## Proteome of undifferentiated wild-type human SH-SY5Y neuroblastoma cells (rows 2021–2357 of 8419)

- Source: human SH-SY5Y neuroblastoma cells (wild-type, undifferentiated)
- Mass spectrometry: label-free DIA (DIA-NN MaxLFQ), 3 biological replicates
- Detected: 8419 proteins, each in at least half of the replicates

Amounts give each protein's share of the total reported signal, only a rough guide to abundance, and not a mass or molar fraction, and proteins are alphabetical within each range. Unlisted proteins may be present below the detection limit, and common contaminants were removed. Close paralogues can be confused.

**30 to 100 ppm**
gene	accession	description
AACS	Q86V21	Acetoacetyl-CoA synthetase
AAMP	Q13685	Angio-associated migratory cell protein
AASDHPPT	Q9NRN7	L-aminoadipate-semialdehyde dehydrogenase-phosphopantetheinyl transferase
ABCD4	O14678	Lysosomal cobalamin transporter ABCD4
ABR	Q12979	Active breakpoint cluster region-related protein
ACAD9	Q9H845	Complex I assembly factor ACAD9, mitochondrial
ACSF2	Q96CM8	Medium-chain acyl-CoA ligase ACSF2, mitochondrial
ACTBL2	Q562R1	Beta-actin-like protein 2
ACTG2	P63267	Actin, gamma-enteric smooth muscle
ADAM9	Q13443	Disintegrin and metalloproteinase domain-containing protein 9
AFG2A	Q8NB90	ATPase family gene 2 protein homolog A
AHCTF1	Q8WYP5	Protein ELYS
AIP	O00170	AH receptor-interacting protein
ALDH4A1	P30038	Delta-1-pyrroline-5-carboxylate dehydrogenase, mitochondrial
ALKBH3	Q96Q83	Alpha-ketoglutarate-dependent dioxygenase alkB homolog 3
ANKFY1	Q9P2R3	Rabankyrin-5
ANTXR1	Q9H6X2	Anthrax toxin receptor 1
AP1S1	P61966	AP-1 complex subunit sigma-1A
AP3M1	Q9Y2T2	AP-3 complex subunit mu-1
AP3S1	Q92572	AP-3 complex subunit sigma-1
APBB2	Q92870	Amyloid beta precursor protein binding family B member 2
APOO	Q9BUR5	MICOS complex subunit MIC26
APPL2	Q8NEU8	DCC-interacting protein 13-beta
ARFGAP2	Q8N6H7	ADP-ribosylation factor GTPase-activating protein 2
ARHGAP17	Q68EM7	Rho GTPase-activating protein 17
ASAP1	Q9ULH1	Arf-GAP with SH3 domain, ANK repeat and PH domain-containing protein 1
ASH2L	Q9UBL3	Set1/Ash2 histone methyltransferase complex subunit ASH2
ASPSCR1	Q9BZE9	Tether containing UBX domain for GLUT4
ATAD3B	Q5T9A4	ATPase family AAA domain-containing protein 3B
ATL2	Q8NHH9	Atlastin-2
ATP6V0A1	Q93050	V-type proton ATPase 116 kDa subunit a 1
ATP6V1C1	P21283	V-type proton ATPase subunit C 1
ATXN2	Q99700	Ataxin-2
B3GAT3	O94766	Galactosylgalactosylxylosylprotein 3-beta-glucuronosyltransferase 3
BABAM2	Q9NXR7	BRISC and BRCA1-A complex member 2
BNIP1	Q12981	Vesicle transport protein SEC20
BUD23	O43709	18S rRNA (guanine-N(7))-methyltransferase
C1D	Q13901	Nuclear nucleic acid-binding protein C1D
C8orf33	Q9H7E9	UPF0488 protein C8orf33
CABIN1	Q9Y6J0	Calcineurin-binding protein cabin-1
CAT	P04040	Catalase
CCDC6	Q16204	Coiled-coil domain-containing protein 6
CCDC9	Q9Y3X0	Coiled-coil domain-containing protein 9
CDC40	O60508	Pre-mRNA-processing factor 17
CDC73	Q6P1J9	Parafibromin
CDH2	P19022	Cadherin-2
CDIPT	O14735	CDP-diacylglycerol--inositol 3-phosphatidyltransferase
CDK5RAP3	Q96JB5	CDK5 regulatory subunit-associated protein 3
CHERP	Q8IWX8	Calcium homeostasis endoplasmic reticulum protein
CISD1	Q9NZ45	CDGSH iron-sulfur domain-containing protein 1
CLCC1	Q96S66	Chloride channel CLIC-like protein 1
CLIP1	P30622	CAP-Gly domain-containing linker protein 1
CLPTM1	O96005	Putative lipid scramblase CLPTM1
CLPTM1L	Q96KA5	Lipid scramblase CLPTM1L
CLPX	O76031	ATP-dependent clpX-like chaperone, mitochondrial
CLTB	P09497	Clathrin light chain B
CNOT3	O75175	CCR4-NOT transcription complex subunit 3
CNPY3	Q9BT09	Protein canopy homolog 3
CNTNAP1	P78357	Contactin-associated protein 1
COPS7A	Q9UBW8	COP9 signalosome complex subunit 7a
CORO1A	P31146	Coronin-1A
CPSF3	Q9UKF6	Cleavage and polyadenylation specificity factor subunit 3
CTBP2	P56545	C-terminal-binding protein 2
CTBS	Q01459	Di-N-acetylchitobiase
CTPS2	Q9NRF8	CTP synthase 2
CYBC1	Q9BQA9	Cytochrome b-245 chaperone 1
CYTH3	O43739	Cytohesin-3
DCAF13	Q9NV06	DDB1- and CUL4-associated factor 13
DCTD	P32321	Deoxycytidylate deaminase
DDB2	Q92466	DNA damage-binding protein 2
DDX19A	Q9NUU7	ATP-dependent RNA helicase DDX19A
DDX24	Q9GZR7	ATP-dependent RNA helicase DDX24
DDX50	Q9BQ39	ATP-dependent RNA helicase DDX50
DDX56	Q9NY93	Probable ATP-dependent RNA helicase DDX56
DECR1	Q16698	2,4-dienoyl-CoA reductase [(3E)-enoyl-CoA-producing], mitochondrial
DGKA	P23743	Diacylglycerol kinase alpha
DHCR24	Q15392	Delta(24)-sterol reductase
DHFR	P00374	Dihydrofolate reductase
DHRS1	Q96LJ7	Dehydrogenase/reductase SDR family member 1
DHX38	Q92620	Pre-mRNA-splicing factor ATP-dependent RNA helicase PRP16
DLG1	Q12959	Disks large homolog 1
DNAJC11	Q9NVH1	DnaJ homolog subfamily C member 11
DNAJC3	Q13217	DnaJ homolog subfamily C member 3
DPP7	Q9UHL4	Dipeptidyl peptidase 2
DPP9	Q86TI2	Dipeptidyl peptidase 9
DPYSL4	O14531	Dihydropyrimidinase-related protein 4
DRG1	Q9Y295	Developmentally-regulated GTP-binding protein 1
DRG2	P55039	Developmentally-regulated GTP-binding protein 2
DVL2	O14641	Segment polarity protein dishevelled homolog DVL-2
EDC3	Q96F86	Enhancer of mRNA-decapping protein 3
EFL1	Q7Z2Z2	Elongation factor-like GTPase 1
EHD4	Q9H223	EH domain-containing protein 4
EI24	O14681	Etoposide-induced protein 2.4 homolog
EIF2B5	Q13144	Translation initiation factor eIF2B subunit epsilon
ELAC2	Q9BQ52	Zinc phosphodiesterase ELAC protein 2
ELAVL2	Q12926	ELAV-like protein 2
ELMO2	Q96JJ3	Engulfment and cell motility protein 2
EMC6	Q9BV81	ER membrane protein complex subunit 6
ERAP1	Q9NZ08	Endoplasmic reticulum aminopeptidase 1
ERF	P50548	ETS domain-containing transcription factor ERF
EXOC1	Q9NV70	Exocyst complex component 1
EXOC3	O60645	Exocyst complex component 3
EXOSC4	Q9NPD3	Exosome complex component RRP41
F2R	P25116	Proteinase-activated receptor 1
FAH	P16930	Fumarylacetoacetase
FAM120A	Q9NZB2	Constitutive coactivator of PPAR-gamma-like protein 1
FANCI	Q9NVI1	Fanconi anemia group I protein
FAT4	Q6V0I7	Protocadherin Fat 4
FBLN1	P23142	Fibulin-1
FBXO28	Q9NVF7	F-box only protein 28
FKBP5	Q13451	Peptidyl-prolyl cis-trans isomerase FKBP5
FLAD1	Q8NFF5	FAD synthase
FTH1	P02794	Ferritin heavy chain
GALNT7	Q86SF2	N-acetylgalactosaminyltransferase 7
GCDH	Q92947	Glutaryl-CoA dehydrogenase, mitochondrial
GEMIN5	Q8TEQ6	Gem-associated protein 5
GLYR1	Q49A26	Cytokine-like nuclear factor N-PAC
GMFB	P60983	Glia maturation factor beta
GMPR	P36959	GMP reductase 1
GNL1	P36915	Guanine nucleotide-binding protein-like 1
GOLGA7	Q7Z5G4	Golgin subfamily A member 7
GRN	P28799	Progranulin
HCCS	P53701	Holocytochrome c-type synthase
HDHD5	Q9BXW7	Haloacid dehalogenase-like hydrolase domain-containing 5
HLA-A	P04439	HLA class I histocompatibility antigen, A alpha chain
HLTF	Q14527	Helicase-like transcription factor
HMGCL	P35914	Hydroxymethylglutaryl-CoA lyase, mitochondrial
HMMR	O75330	Hyaluronan mediated motility receptor
HOMER3	Q9NSC5	Homer protein homolog 3
HSD17B11	Q8NBQ5	Estradiol 17-beta-dehydrogenase 11
IDH3G	P51553	Isocitrate dehydrogenase [NAD] subunit gamma, mitochondrial
IMP3	Q9NV31	U3 small nucleolar ribonucleoprotein protein IMP3
INF2	Q27J81	Inverted formin-2
INPP5F	Q9Y2H2	Phosphatidylinositide phosphatase SAC2
INTS10	Q9NVR2	Integrator complex subunit 10
ISG15	P05161	Ubiquitin-like protein ISG15
ITGA2	P17301	Integrin alpha-2
ITK	Q08881	Tyrosine-protein kinase ITK/TSK
KANK2	Q63ZY3	KN motif and ankyrin repeat domain-containing protein 2
KIF23	Q02241	Kinesin-like protein KIF23
L3HYPDH	Q96EM0	Trans-3-hydroxy-L-proline dehydratase
LAMC1	P11047	Laminin subunit gamma-1
LDAH	Q9H6V9	Lipid droplet-associated hydrolase
LGALS3BP	Q08380	Galectin-3-binding protein
LPP	Q93052	Lipoma-preferred partner
LRBA	P50851	Lipopolysaccharide-responsive and beige-like anchor protein
LRPAP1	P30533	Alpha-2-macroglobulin receptor-associated protein
LRRC40	Q9H9A6	Leucine-rich repeat-containing protein 40
LSG1	Q9H089	Large subunit GTPase 1 homolog
LTV1	Q96GA3	Protein LTV1 homolog
LUZP1	Q86V48	Leucine zipper protein 1
MAB21L1	Q13394	Putative nucleotidyltransferase MAB21L1
MAGEC1	O60732	Melanoma-associated antigen C1
MAGT1	Q9H0U3	Dolichyl-diphosphooligosaccharide--protein glycosyltransferase subunit MAGT1
MAML2	Q8IZL2	Mastermind-like protein 2
MAN2A1	Q16706	Alpha-mannosidase 2
MGA	Q8IWI9	MAX gene-associated protein
MICAL2	O94851	[F-actin]-monooxygenase MICAL2
MICOS13	Q5XKP0	MICOS complex subunit MIC13
MLF2	Q15773	Myeloid leukemia factor 2
MOV10	Q9HCE1	Helicase MOV-10
MPG	P29372	DNA-3-methyladenine glycosylase
MRPL16	Q9NX20	Large ribosomal subunit protein uL16m
MRPL24	Q96A35	Large ribosomal subunit protein uL24m
MRPL27	Q9P0M9	Large ribosomal subunit protein bL27m
MRPL3	P09001	Large ribosomal subunit protein uL3m
MRPL39	Q9NYK5	Large ribosomal subunit protein mL39
MRPL47	Q9HD33	Large ribosomal subunit protein uL29m
MRPS2	Q9Y399	Small ribosomal subunit protein uS2m
MRPS28	Q9Y2Q9	Small ribosomal subunit protein bS1m
MRPS7	Q9Y2R9	Small ribosomal subunit protein uS7m
MSN	P26038	Moesin
MTA1	Q13330	Metastasis-associated protein MTA1
MTCH1	Q9NZJ7	Mitochondrial carrier homolog 1
MTHFD2	P13995	Bifunctional methylenetetrahydrofolate dehydrogenase/cyclohydrolase, mitochondrial
MTX1	Q13505	Metaxin-1
MYO19	Q96H55	Unconventional myosin-XIX
MYO9B	Q13459	Unconventional myosin-IXb
NAA10	P41227	N-alpha-acetyltransferase 10
NCAPH	Q15003	Condensin complex subunit 2
NCEH1	Q6PIU2	Neutral cholesterol ester hydrolase 1
NCOR1	O75376	Nuclear receptor corepressor 1
NDUFB3	O43676	NADH dehydrogenase [ubiquinone] 1 beta subcomplex subunit 3
NDUFB9	Q9Y6M9	NADH dehydrogenase [ubiquinone] 1 beta subcomplex subunit 9
NDUFC2	O95298	NADH dehydrogenase [ubiquinone] 1 subunit C2
NDUFS1	P28331	NADH-ubiquinone oxidoreductase 75 kDa subunit, mitochondrial
NELFB	Q8WX92	Negative elongation factor B
NEMF	O60524	Ribosome quality control complex subunit NEMF
NEU1	Q99519	Sialidase-1
NIFK	Q9BYG3	MKI67 FHA domain-interacting nucleolar phosphoprotein
NOL11	Q9H8H0	Nucleolar protein 11
NRBP1	Q9UHY1	Nuclear receptor-binding protein
NT5C	Q8TCD5	5'(3')-deoxyribonucleotidase, cytosolic type
NT5DC1	Q5TFE4	5'-nucleotidase domain-containing protein 1
NTMT1	Q9BV86	N-terminal Xaa-Pro-Lys N-methyltransferase 1
NUDT4	Q9NZJ9	Diphosphoinositol polyphosphate phosphohydrolase 2
NUMBL	Q9Y6R0	Numb-like protein
NUP160	Q12769	Nuclear pore complex protein Nup160
NUP214	P35658	Nuclear pore complex protein Nup214
NUP35	Q8NFH5	Nucleoporin NUP35
NXN	Q6DKJ4	Nucleoredoxin
OLFML3	Q9NRN5	Olfactomedin-like protein 3
OPA1	O60313	Dynamin-like GTPase OPA1, mitochondrial
OSBPL8	Q9BZF1	Oxysterol-binding protein-related protein 8
P3H4	Q92791	Endoplasmic reticulum protein SC65
PACS1	Q6VY07	Phosphofurin acidic cluster sorting protein 1
PAK4	O96013	Serine/threonine-protein kinase PAK 4
PAM	P19021	Peptidyl-glycine alpha-amidating monooxygenase
PARD3	Q8TEW0	Partitioning defective 3 homolog
PCF11	O94913	Pre-mRNA cleavage complex 2 protein Pcf11
PDCL3	Q9H2J4	Phosducin-like protein 3
PDHX	O00330	Pyruvate dehydrogenase protein X component, mitochondrial
PDXP	Q96GD0	Chronophin
PELO	Q9BRX2	Protein pelota homolog
PHAX	Q9H814	Phosphorylated adapter RNA export protein
PHPT1	Q9NRX4	14 kDa phosphohistidine phosphatase
PIK3CA	P42336	Phosphatidylinositol 4,5-bisphosphate 3-kinase catalytic subunit alpha isoform
PIP5K1C	O60331	Phosphatidylinositol 4-phosphate 5-kinase type-1 gamma
PITPNA	Q00169	Phosphatidylinositol transfer protein alpha isoform
PLGRKT	Q9HBL7	Plasminogen receptor (KT)
POFUT2	Q9Y2G5	GDP-fucose protein O-fucosyltransferase 2
POLDIP2	Q9Y2S7	Polymerase delta-interacting protein 2
POLG2	Q9UHN1	DNA polymerase subunit gamma-2
POLR2C	P19387	DNA-directed RNA polymerase II subunit RPB3
POLR3K	Q9Y2Y1	DNA-directed RNA polymerase III subunit RPC10
PPCS	Q9HAB8	Phosphopantothenate--cysteine ligase
PPIG	Q13427	Peptidyl-prolyl cis-trans isomerase G
PPIL1	Q9Y3C6	Peptidyl-prolyl cis-trans isomerase-like 1
PPP1R9B	Q96SB3	Neurabin-2
PPP2R2A	P63151	Serine/threonine-protein phosphatase 2A 55 kDa regulatory subunit B alpha isoform
PPP2R5E	Q16537	Serine/threonine-protein phosphatase 2A 56 kDa regulatory subunit epsilon isoform
PPP3CA	Q08209	Protein phosphatase 3 catalytic subunit alpha
PPP6C	O00743	Serine/threonine-protein phosphatase 6 catalytic subunit
PRKAA1	Q13131	5'-AMP-activated protein kinase catalytic subunit alpha-1
PRKAR1B	P31321	cAMP-dependent protein kinase type I-beta regulatory subunit
PRPF38A	Q8NAV1	Pre-mRNA-splicing factor 38A
PRRC2A	P48634	Protein PRRC2A
PRXL2A	Q9BRX8	Peroxiredoxin-like 2A
PSAP	P07602	Prosaposin
PSMG1	O95456	Proteasome assembly chaperone 1
PSMG2	Q969U7	Proteasome assembly chaperone 2
PTGR1	Q14914	Prostaglandin reductase 1
PTGR2	Q8N8N7	Prostaglandin reductase 2
PTPN14	Q15678	Tyrosine-protein phosphatase non-receptor type 14
RAB3D	O95716	Ras-related protein Rab-3D
RAB3GAP1	Q15042	Rab3 GTPase-activating protein catalytic subunit
RAB8A	P61006	Ras-related protein Rab-8A
RABAC1	Q9UI14	Prenylated Rab acceptor protein 1
RABGGTA	Q92696	Geranylgeranyl transferase type-2 subunit alpha
RAD21	O60216	Double-strand-break repair protein rad21 homolog
RAD23A	P54725	UV excision repair protein RAD23 homolog A
RAE1	P78406	mRNA export factor RAE1
RAI14	Q9P0K7	Ankycorbin
RANBP2	P49792	E3 SUMO-protein ligase RanBP2
RAP1A	P62834	Ras-related protein Rap-1A
RB1	P06400	Retinoblastoma-associated protein
RELA	Q04206	Transcription factor p65
RMDN1	Q96DB5	Regulator of microtubule dynamics protein 1
RNMT	O43148	mRNA cap guanine-N(7) methyltransferase
RPAP3	Q9H6T3	RNA polymerase II-associated protein 3
RPP30	P78346	Ribonuclease P protein subunit p30
RPRD1A	Q96P16	Regulation of nuclear pre-mRNA domain-containing protein 1A
RRAS	P10301	Ras-related protein R-Ras
RTCA	O00442	RNA 3'-terminal phosphate cyclase
RTF1	Q92541	RNA polymerase-associated protein RTF1 homolog
RTN3	O95197	Reticulon-3
RWDD4	Q6NW29	RWD domain-containing protein 4
S100A4	P26447	Protein S100-A4
SAAL1	Q96ER3	Protein SAAL1
SACM1L	Q9NTJ5	Phosphatidylinositol-3-phosphatase SAC1
SACS	Q9NZJ4	Sacsin
SAMHD1	Q9Y3Z3	Deoxynucleoside triphosphate triphosphohydrolase SAMHD1
SCAMP2	O15127	Secretory carrier-associated membrane protein 2
SCFD1	Q8WVM8	Sec1 family domain-containing protein 1
SEC16A	O15027	Protein transport protein Sec16A
SELENOH	Q8IZQ5	Selenoprotein H
SEPTIN8	Q92599	Septin-8
SERF2	P84101	Small EDRK-rich factor 2
SERPINE2	P07093	Glia-derived nexin
SH3KBP1	Q96B97	SH3 domain-containing kinase-binding protein 1
SHC1	P29353	SHC-transforming protein 1
SKP1	P63208	S-phase kinase-associated protein 1
SLC25A22	Q9H936	Mitochondrial glutamate carrier 1
SLC44A2	Q8IWA5	Choline transporter-like protein 2
SLK	Q9H2G2	STE20-like serine/threonine-protein kinase
SLTM	Q9NWH9	SAFB-like transcription modulator
SMAD4	Q13485	Mothers against decapentaplegic homolog 4
SMARCD2	Q92925	SWI/SNF-related matrix-associated actin-dependent regulator of chromatin subfamily D member 2
SPAG7	O75391	Sperm-associated antigen 7
SPATS2L	Q9NUQ6	SPATS2-like protein
SPECC1L	Q69YQ0	Cytospin-A
SPIN1	Q9Y657	Spindlin-1
SPTLC2	O15270	Serine palmitoyltransferase 2
SRPK2	P78362	SRSF protein kinase 2
STRBP	Q96SI9	Spermatid perinuclear RNA-binding protein
SVIL	O95425	Supervillin
TAB1	Q15750	TGF-beta-activated kinase 1 and MAP3K7-binding protein 1
TACO1	Q9BSH4	Translational activator of cytochrome c oxidase 1
TBCC	Q15814	Tubulin-specific chaperone C
TBL1XR1	Q9BZK7	F-box-like/WD repeat-containing protein TBL1XR1
THOC3	Q96J01	THO complex subunit 3
TIMM44	O43615	Mitochondrial import inner membrane translocase subunit TIM44
TJP2	Q9UDY2	Tight junction protein 2
TMEM205	Q6UW68	Transmembrane protein 205
TMEM97	Q5BJF2	Sigma intracellular receptor 2
TNKS1BP1	Q9C0C2	182 kDa tankyrase-1-binding protein
TNPO2	O14787	Transportin-2
TOM1L2	Q6ZVM7	TOM1-like protein 2
TP53BP1	Q12888	TP53-binding protein 1
TRAM1	Q15629	Translocating chain-associated membrane protein 1
TRAPPC4	Q9Y296	Trafficking protein particle complex subunit 4
TRIM5	Q9C035	Tripartite motif-containing protein 5
TRIR	Q9BQ61	Telomerase RNA component interacting RNase
TRMT2A	Q8IZ69	tRNA (uracil-5-)-methyltransferase homolog A
TRMT6	Q9UJA5	tRNA (adenine(58)-N(1))-methyltransferase non-catalytic subunit TRM6
TRNT1	Q96Q11	CCA tRNA nucleotidyltransferase 1, mitochondrial
TTC27	Q6P3X3	Tetratricopeptide repeat protein 27
U2AF1	Q01081	Splicing factor U2AF 35 kDa subunit
UBE3A	Q05086	Ubiquitin-protein ligase E3A
UBE3C	Q15386	Ubiquitin-protein ligase E3C
UBXN6	Q9BZV1	UBX domain-containing protein 6
USP13	Q92995	Ubiquitin carboxyl-terminal hydrolase 13
USP24	Q9UPU5	Ubiquitin carboxyl-terminal hydrolase 24
UTP15	Q8TED0	U3 small nucleolar RNA-associated protein 15 homolog
UTP3	Q9NQZ2	Something about silencing protein 10
VAC14	Q08AM6	Protein VAC14 homolog
WASHC4	Q2M389	WASH complex subunit 4
WBP2	Q969T9	WW domain-binding protein 2
WDR12	Q9GZL7	Ribosome biogenesis protein WDR12
WDR82	Q6UXN9	WD repeat-containing protein 82
XAB2	Q9HCS7	Pre-mRNA-splicing factor SYF1
YBX1	P67809	Y-box-binding protein 1
YIPF4	Q9BSR8	Protein YIPF4
ZC3H15	Q8WU90	Zinc finger CCCH domain-containing protein 15
ZDHHC5	Q9C0B5	Palmitoyltransferase ZDHHC5
ZFR	Q96KR1	Zinc finger RNA-binding protein
ZNF512	Q96ME7	Zinc finger protein 512